Title: Protein abundance in Percoll-washed domestic boar sperm (1 to 335 of 1676)

Ejaculated sperm from domestic boars were washed through a Percoll gradient, lysed whole and digested, and their proteins were quantified by label-free mass spectrometry. Mammalian sperm have a head capped by the acrosome, a secretory vesicle used to penetrate the egg coat, and a flagellum whose midpiece is wrapped by a helical sheath of mitochondria. The flagellum is stiffened by outer dense fibres and a fibrous sheath. This proteome served as a reference for identifying proteins at the mitochondria–cytoskeleton interface in the midpiece.

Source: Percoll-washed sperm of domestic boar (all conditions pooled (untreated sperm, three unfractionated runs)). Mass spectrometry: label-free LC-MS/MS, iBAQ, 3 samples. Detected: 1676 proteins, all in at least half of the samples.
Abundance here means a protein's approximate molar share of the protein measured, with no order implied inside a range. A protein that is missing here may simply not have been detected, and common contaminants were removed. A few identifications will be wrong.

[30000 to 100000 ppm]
AWN (Spermadhesin AWN).

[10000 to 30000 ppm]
ACR (Acrosin); ACRBP (Acrosin-binding protein); AKAP4 (Uncharacterized protein); AQN-3 (Carbohydrate-binding protein AQN-3); C4H1orf56 (Chromosome 4 C1orf56 homolog); DYNLL2 (Dynein light chain); GAPDHS (Glyceraldehyde-3-phosphate dehydrogenase); GPX4 (Phospholipid hydroperoxide glutathione peroxidase).
GSTM3 (Glutathione S-transferase); IZUMO4 (Uncharacterized protein); LUZP2 (Uncharacterized protein); MFGE8 (Lactadherin); ODF1 (Outer dense fiber protein 1); ODF2 (Uncharacterized protein); P26461 (Sperm-associated acrosin inhibitor); PEBP4 (Phosphatidylethanolamine-binding protein 4).
RAB2B (Ras-related protein Rab-2B isoform 1); SPACA1 (Sperm acrosome membrane-associated protein 1); SPACA3 (Sperm acrosome membrane-associated protein 3); TPI1 (Triosephosphate isomerase); TUBA3E (Tubulin alpha chain); TUBB4B (Tubulin beta chain); ZPBP (Zona pellucida-binding protein 1).

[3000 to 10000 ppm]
ACO2 (Aconitate hydratase, mitochondrial); ACRV1 (Uncharacterized protein); AKAP3 (A-kinase (PRKA) anchor protein 3); ARSA (Sulfatase domain-containing protein); ASRGL1 (Asparaginase-like protein 1); ATP5F1A (ATP synthase subunit alpha); ATP5F1B (ATP synthase subunit beta); CALM3 (Calmodulin); CAPZB (F-actin-capping protein subunit beta); CCIN (Calicin); COX4I1 (Cytochrome c oxidase subunit 4 isoform 1, mitochondrial); CYCS (Cytochrome c).
DYNLL1 (Dynein light chain); ELSPBP1 (Epididymal sperm-binding protein 1); FAM71B (DUF3699 domain-containing protein); HSPA1L (Heat shock 70 kDa protein 1-like); IL4I1 (Amine oxidase); LOC100516797 (5'-nucleotidase, cytosolic IB); LOC100517051 (GLYCOSYL_HYDROL_F22_1 domain-containing protein); LYZL4 (GLYCOSYL_HYDROL_F22_1 domain-containing protein); MTCH2 (Uncharacterized protein); PGAM2 (Phosphoglycerate mutase); PGK2 (Phosphoglycerate kinase 2); PKD2L2 (PKD_channel domain-containing protein).
PPP1CC (Serine/threonine-protein phosphatase); PRDX5 (Peroxiredoxin-5); PRKAR2A (cAMP-dependent protein kinase type II-alpha regulatory subunit); RAB2A (Ras-related protein Rab-2A isoform a); ROPN1 (Ropporin-1B isoform X1); SPACA4 (Sperm acrosome associated 4); SPACA5 (Sperm acrosome associated 5); SPACA9 (Sperm acrosome-associated protein 9 isoform a); SPAM1 (Hyaluronidase); SPESP1 (Sperm equatorial segment protein 1); ST6GALNAC2 (Uncharacterized protein); TEKT5 (Tektin).
TPPP2 (Uncharacterized protein); VDAC2 (Non-selective voltage-gated ion channel VDAC2); VDAC3 (Non-selective voltage-gated ion channel VDAC3); ZPBP2 (Uncharacterized protein).

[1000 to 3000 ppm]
A0A287AE08 (Disintegrin and metalloproteinase domain-containing protein 9); A0A287ATC1; A0A287BD08 (glycerol kinase); ACE (Angiotensin-converting enzyme); ACTG1 (Uncharacterized protein); ACTL7A (Actin-like protein 7A); ACTRT2 (Uncharacterized protein); ACTRT3 (Actin-related protein T3); ADAM2 (Disintegrin and metalloproteinase domain-containing protein 2); AK1 (Adenylate kinase isoenzyme 1); ALDOA (Fructose-bisphosphate aldolase); AQN-1 (CUB domain-containing protein); ARMC12 (Arm_2 domain-containing protein); ATP5F1C (ATP synthase subunit gamma); ATP5F1D (ATP synthase F1 subunit delta); ATP5ME (ATP synthase F(0) complex subunit e, mitochondrial); ATP5PB (ATP synthase F(0) complex subunit B1, mitochondrial); ATP5PD (ATP synthase subunit d, mitochondrial); ATP5PO (ATP synthase peripheral stalk subunit OSCP, mitochondrial); C10H9orf24 (Uncharacterized protein); C17H20orf106 (Orthologue of H. sapiens chromosome 20 open reading frame 106 (C20orf106)); CABYR (Uncharacterized protein); CCT6A (Uncharacterized protein); CISD1 (ZnF_CDGSH domain-containing protein).
CMTM2 (Uncharacterized protein); COX6B2 (Cytochrome c oxidase subunit); COX6C (Cytochrome c oxidase subunit 6C); COX7A2 (Uncharacterized protein); CRISP2 (Cysteine-rich secretory protein 2); CS (Citrate synthase, mitochondrial); CSNK2A1 (Casein kinase II subunit alpha isoform X1); CTSF (Cathepsin F); CYB5B (Cytochrome b5 heme-binding domain-containing protein); CYC1 (Cytochrome c1, heme protein, mitochondrial); CYLC1 (Cylicin_N domain-containing protein); DLAT (Acetyltransferase component of pyruvate dehydrogenase complex); DLD (Dihydrolipoyl dehydrogenase); DPY19L2 (Uncharacterized protein); DYNLRB2 (Dynein light chain roadblock); ENO1 (2-phospho-D-glycerate hydro-lyase); ETFB (Electron transfer flavoprotein subunit beta); F1SFT7 (Protein phosphatase inhibitor 2); FAM136A (Protein FAM136A); FAM24B (Uncharacterized protein); FAM71A (DUF3699 domain-containing protein); FHL1 (Uncharacterized protein); FNDC8 (Fibronectin type-III domain-containing protein); FTH1 (Ferritin).
FTMT (Ferritin); FUNDC2 (FUN14 domain-containing protein 2); GGH (Folate gamma-glutamyl hydrolase); GLIPR1L1 (SCP domain-containing protein); GLUL (Glutamine synthetase); GP2 (Pancreatic secretory granule membrane major glycoprotein GP2 isoform 1); GSTO2 (Glutathione-dependent dehydroascorbate reductase); HINT1 (HIT domain-containing protein); HK1 (Hexokinase); HSP90AA1 (Heat shock protein HSP 90-alpha); HSPB9 (SHSP domain-containing protein); HSPD1 (60 kDa chaperonin); HSPE1 (10 kDa heat shock protein, mitochondrial); IDH3A (Isocitrate dehydrogenase); IQCN (Uncharacterized protein); LDHC (L-lactate dehydrogenase); LOC100525024 (DUF4599 domain-containing protein); LOC100625662 (Uncharacterized protein); LOC100626147 (Leucine-rich repeat-containing protein 37A2); LOC100736569 (Membrane cofactor protein); LYPD4 (UPAR/Ly6 domain-containing protein); LYZL6 (GLYCOSYL_HYDROL_F22_1 domain-containing protein); MDH2 (Malate dehydrogenase, mitochondrial); MT-CO1 (Cytochrome c oxidase subunit 1).
MT-CO2 (Cytochrome c oxidase subunit 2); P35496 (Major seminal plasma glycoprotein PSP-II); PARK7 (Maillard deglycase); PDHA1 (Pyruvate dehydrogenase E1 component subunit alpha, somatic form, mitochondrial); PDHB (Pyruvate dehydrogenase E1 component subunit beta); PEBP1 (Uncharacterized protein); PPEF1 (Serine/threonine-protein phosphatase); PRKACA (cAMP-dependent protein kinase catalytic subunit alpha); PRSS54 (Serine protease 54); PSP-I (Major seminal plasma glycoprotein PSP-I); SCCPDH (Sacchrp_dh_NADP domain-containing protein); SDHA (Succinate dehydrogenase [ubiquinone] flavoprotein subunit, mitochondrial); SLC25A3 (Uncharacterized protein); SLC25A31 (Uncharacterized protein); SLC2A3 (Solute carrier family 2, facilitated glucose transporter member 3); SMCP (Mitochondrial associated cysteine-rich protein); SPA17 (Sperm autoantigenic protein 17); SPATA18 (Mitochondria-eating protein); SPATA19 (Spermatogenesis-associated protein 19, mitochondrial); SPATA32 (Uncharacterized protein); SPATC1 (Uncharacterized protein); SPINK13 (Kazal-like domain-containing protein); TEKT2 (Tektin); TEKT3 (Tektin).
TEKT4 (Tektin); TMCO2 (TMCO2 protein); TMEM202 (Uncharacterized protein); TSC22D4 (Uncharacterized protein); TSGA10 (Uncharacterized protein); TSPAN8 (Tetraspanin); UBA52 (Ubiquitin-ribosomal protein eL40 fusion protein); UQCRC1 (Uncharacterized protein); UQCRC2 (Uncharacterized protein); VAPA (Vesicle-associated membrane protein-associated protein A); VCP (15S Mg(2+)-ATPase p97 subunit); VDAC1 (Non-selective voltage-gated ion channel VDAC1); wga16 (Heparin-binding protein WGA16); YWHAZ (14-3-3 protein zeta/delta); ZAN (Zonadhesin).

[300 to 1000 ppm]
A0A286ZRQ7; A0A287AV28 (Glycerol-3-phosphate dehydrogenase); A0A287BM70; A0A5G2QJQ4 (Uncharacterized protein); A0A5G2QTR7 (Disintegrin and metalloproteinase domain-containing protein 5-like); A0A5G2RAX9; ACADM (Medium-chain specific acyl-CoA dehydrogenase, mitochondrial); ACSBG2 (AMP-binding domain-containing protein); ACTL7B (Actin-like protein 7B); ACTL9 (Uncharacterized protein); ADAM32 (Uncharacterized protein); ADAM3A (ADAM metallopeptidase domain 3A (cyritestin 1)); AKR1B1 (Aldo-keto reductase family 1 member B1); ANTXRL (ANTXR like); AQP7 (Uncharacterized protein); ARF6 (ADP-ribosylation factor 6); ATP1A4 (Sodium/potassium-transporting ATPase subunit alpha); ATP1B3 (Sodium/potassium-transporting ATPase subunit beta); ATP5MD (Uncharacterized protein); ATP5MF (ATP synthase F(0) complex subunit f, mitochondrial); ATP5MG (ATP synthase subunit); BANF2 (Uncharacterized protein); C10orf62 (Uncharacterized protein); C1H15orf48 (Chromosome 1 C15orf48 homolog); C4H1orf194 (Uncharacterized protein); CABYR (RIIa domain-containing protein).
CCDC105 (Coiled-coil domain containing 105); CCDC136 (Uncharacterized protein); CCT2 (CCT-beta); CCT3 (T-complex protein 1 subunit gamma); CCT4 (T-complex protein 1 subunit delta); CCT5 (Uncharacterized protein); CCT7 (T-complex protein 1 subunit eta); CCT8 (CCT-theta); CFAP126 (Cilia- and flagella-associated protein 126); CFAP20 (Cilia-and flagella-associated protein 20); CFAP45 (Cilia- and flagella-associated protein 45); CFAP52 (Cilia- and flagella-associated protein 52); CFAP77 (Uncharacterized protein); CHDH (Uncharacterized protein); CLU (Clusterin); COX5A (Cytochrome c oxidase polypeptide Va); COX6A1 (Cytochrome c oxidase subunit); CSNK2B (Casein kinase II subunit beta); CYLC2 (Cylicin 2); DEFB1 (Beta-defensin 1); DLST (Dihydrolipoyllysine-residue succinyltransferase component of 2-oxoglutarate dehydrogenase complex, mitochondrial); DNALI1 (Uncharacterized protein); DUSP21 (Uncharacterized protein); DYNLT1 (Dynein light chain Tctex-type 1); ECHS1 (Enoyl-CoA hydratase, mitochondrial); EFHC1 (Uncharacterized protein).
ENKUR (Enkurin); ETFA (Electron transfer flavoprotein subunit alpha); F1RJL7 (Disintegrin and metalloproteinase domain-containing protein 1a-like); F1SD73; F1SP87 (Uncharacterized protein); FAM166A (Ciliary microtubule inner protein 2A); FAM71D (DUF3699 domain-containing protein); FAM71E2 (DUF3699 domain-containing protein); FN1 (Fibronectin); FTL (Ferritin); GATD3A (Glutamine amidotransferase class 1 domain containing 3); GOT1 (Aspartate aminotransferase, cytoplasmic); GOT2 (Aspartate aminotransferase, mitochondrial); GPD2 (Glycerol-3-phosphate dehydrogenase); HADH (Hydroxyacyl-coenzyme A dehydrogenase, mitochondrial); HADHA (Trifunctional enzyme subunit alpha, mitochondrial); HADHB (Uncharacterized protein); HIBADH (3-hydroxyisobutyrate dehydrogenase, mitochondrial); HINT3 (Uncharacterized protein); HSD17B10 (Uncharacterized protein); HSPA9 (75 kDa glucose-regulated protein); IDH3B (Isocitrate dehydrogenase); IDH3G (Isocitrate dehydrogenase); IMMT (MICOS complex subunit MIC60); IMPA1 (Inositol-1-monophosphatase); IQCF5 (Uncharacterized protein).
IVD (Butyryl-CoA dehydrogenase); IZUMO1 (Izumo-Ig domain-containing protein); LAP3 (Cytosol aminopeptidase); LDHA (L-lactate dehydrogenase); LETM1 (Leucine zipper-EF-hand-containing transmembrane protein 1); LOC100515049 (Angiotensin-converting enzyme); LOC100522130 (Fumarylacetoacetate hydrolase domain-containing protein 2); LOC100524873 (Cytochrome b-c1 complex subunit 6); LOC100525589 (Disintegrin and metalloproteinase domain-containing protein 20-like); LOC110255209 (LRRC37AB_C domain-containing protein); LOC110255686 (SSD domain-containing protein); LOC110257049 (Uncharacterized protein); LOC110258345 (Uncharacterized protein); LRRC34 (Uncharacterized protein); LY6K (UPAR/Ly6 domain-containing protein); MAN2C1 (Alpha-mannosidase); MAOA (Amine oxidase); MIF (Macrophage migration inhibitory factor); MMEL1 (Uncharacterized protein); MPC2 (Mitochondrial pyruvate carrier); MS4A14 (Uncharacterized protein); MT-ATP6 (ATP synthase F(0) complex subunit a); NDUFA10 (NADH dehydrogenase [ubiquinone] 1 alpha subcomplex subunit 10, mitochondrial); NDUFA5 (Complex I subunit B13); NDUFB4 (Complex I-B15); NDUFB8 (NADH dehydrogenase [ubiquinone] 1 beta subcomplex subunit 8, mitochondrial).
NDUFS1 (NADH-ubiquinone oxidoreductase 75 kDa subunit, mitochondrial); NDUFS5 (Complex I-15 kDa); NDUFS6 (NADH dehydrogenase [ubiquinone] iron-sulfur protein 6, mitochondrial); NDUFV1 (NADH dehydrogenase [ubiquinone] flavoprotein 1, mitochondrial); NME5 (Nucleoside diphosphate kinase homolog 5); NME8 (Thioredoxin domain-containing protein); OAZ3 (Uncharacterized protein); ODF3 (Ciliary microtubule associated protein 1A); OGDH (2-oxoglutarate dehydrogenase, mitochondrial); PACRG (Parkin coregulated gene protein isoform 2); PDZD9 (PDZ domain-containing protein 9 isoform X2); PHB (Prohibitin); PKM (Multifunctional fusion protein); PLCZ1 (Phosphoinositide phospholipase C); PRCP (Uncharacterized protein); PRKAR1A (cAMP-dependent protein kinase type I-alpha regulatory subunit); PRM2 (Protamine-2); PTI (BPTI/Kunitz inhibitor domain-containing protein); PTRH2 (Aminoacyl-tRNA hydrolase); RAB14 (Ras-related protein Rab-14); RANGRF (Ran guanine nucleotide release factor isoform A); ROPN1L (Ropporin-1-like protein); RRAGC (Uncharacterized protein); RSPH1 (Uncharacterized protein); RSPH6A (Uncharacterized protein); RSPH9 (Radial spoke head protein 9 homolog isoform 1).
SAXO1 (Uncharacterized protein); SDHB (Succinate dehydrogenase [ubiquinone] iron-sulfur subunit, mitochondrial); SDHC (Succinate dehydrogenase cytochrome b560 subunit, mitochondrial); SEPTIN3 (GRAM domain-containing protein); SLC25A6 (ADP/ATP translocase 3); SLC2A5 (Fructose transporter); SOD1 (Superoxide dismutase [Cu-Zn]); SOD2 (Superoxide dismutase); SPAG6 (Sperm associated antigen 6); SPATA31D1 (Uncharacterized protein); SPR (Sepiapterin reductase); SQOR (Sulfide:quinone oxidoreductase, mitochondrial); SUCLA2 (Succinate--CoA ligase); SUCLG1 (Succinate--CoA ligase); SYNGR4 (Synaptogyrin); TCP1 (CCT-alpha); TEKT1 (Tektin); TEX101 (UPAR/Ly6 domain-containing protein); TEX29 (Uncharacterized protein); TEX50 (Uncharacterized protein); TFAM (Transcription factor A, mitochondrial); THSD8 (Thrombospondin type 1 domain containing 8); TMEM190 (Uncharacterized protein); TMEM89 (Uncharacterized protein); TSSK1B (Testis-specific serine kinase 1); TSSK2 (Testis-specific serine kinase 2).
TXNDC8 (Thioredoxin domain-containing protein); UQCR10 (Ubiquinol-cytochrome c reductase complex); UQCRFS1 (Rieske domain-containing protein); VAMP3 (V-SNARE coiled-coil homology domain-containing protein).

The most abundant proteins are acrosomal components (SPACA1, acrosin and its binding protein, ZPBP), flagellar structural proteins (tubulins, AKAP4, ODF1, ODF2) and the sperm-specific glycolytic enzyme GAPDHS. Spermadhesins from seminal plasma, including AWN and AQN-3, rank near the top because they coat the sperm surface and remain bound after washing. The outer mitochondrial membrane channels VDAC2 and VDAC3 are also among the more abundant proteins, consistent with the prominent mitochondrial sheath.